Kiaa1328 (Protein hinderin), Mus musculus

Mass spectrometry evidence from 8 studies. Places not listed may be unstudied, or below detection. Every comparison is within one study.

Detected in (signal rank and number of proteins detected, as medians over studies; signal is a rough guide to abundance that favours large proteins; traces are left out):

- testis — #3000 of 5500 (2 studies, 2800 to 3200)
- round spermatids — #4200 of 7000 (1 study)
- mini-oocytes — #3900 of 6000 (1 study)

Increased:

- wild-type C. rodentium-attached cells (6 dpi) vs uninfected — EpCAM+ colonic epithelial cells sorted from distal colon of C57BL/6 mice — 1.3-fold (n=3)
- CRM12 C. rodentium-attached cells (6 dpi) vs uninfected — EpCAM+ colonic epithelial cells sorted from distal colon of C57BL/6 mice — 1.4-fold (n=3)
- wild-type Citrobacter rodentium infection vs uninfected — intestinal epithelial cells isolated from the colon of mice — 1.7-fold (n=2)
- Mov10l1 conditional knockout vs littermate control — testes of adult mice — 2.8-fold (n=5)

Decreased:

- C. rodentium-attached vs non-attached cells, wild-type infection at 6 dpi — EpCAM+ colonic epithelial cells sorted from distal colon of C57BL/6 mice — 1.5-fold (n=3)
- 8F mini-oocytes (day 21) vs in vivo fully grown oocytes — oocyte-like cells (mini-oocytes) induced in culture from mouse embryonic stem cells vs fully grown oocytes collected from ovaries of mice — 1.6-fold (n=3)

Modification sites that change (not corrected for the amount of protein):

- S64 and/or S67 phosphorylation (Q6NZK5): 72 h of epiblast-like cell induction vs untreated — mouse embryonic stem cells (E14TG2a) differentiated towards epiblast-like cells — 2.1-fold lower (n=4)
- Y268 phosphotyrosine (Q6NZK5): Fgfr2 lacking exon 18 vs full-length Fgfr2 — mouse NMuMG mammary epithelial cells stably expressing the indicated construct — 2.9-fold lower (n=3)